## CDKN1B Cyclin-dependent kinase inhibitor 1B in Macaca mulatta [A0A1D5RC88]

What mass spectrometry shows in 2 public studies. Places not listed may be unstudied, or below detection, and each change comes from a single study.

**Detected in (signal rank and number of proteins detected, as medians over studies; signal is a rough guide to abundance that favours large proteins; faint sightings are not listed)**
lung; no. 1500 of 6200 (1 study)
thymus; no. 1700 of 6800 (1 study)
spleen; no. 2200 of 6400 (1 study)
uterus; no. 2400 of 4800 (1 study)
pituitary gland; no. 3000 of 7200 (1 study)
ovary; no. 2400 of 4400 (1 study)
hypothalamus; no. 2900 of 6100 (1 study)
fallopian tube; no. 3300 of 6400 (1 study)
adrenal gland; no. 3700 of 7100 (1 study)
ileocecum; no. 3400 of 5300 (1 study)
skin of back; no. 3500 of 5300 (1 study)
thyroid gland; no. 3400 of 5000 (1 study)
supramarginal gyrus; no. 4100 of 6200 (1 study)
superior temporal gyrus; no. 4100 of 6000 (1 study)
cecum; no. 4300 of 6500 (1 study)

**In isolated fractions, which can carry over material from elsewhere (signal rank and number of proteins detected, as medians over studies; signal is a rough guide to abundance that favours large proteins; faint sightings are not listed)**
prefrontal cortex, heat-stable fraction; no. 350 of 1200 (1 study)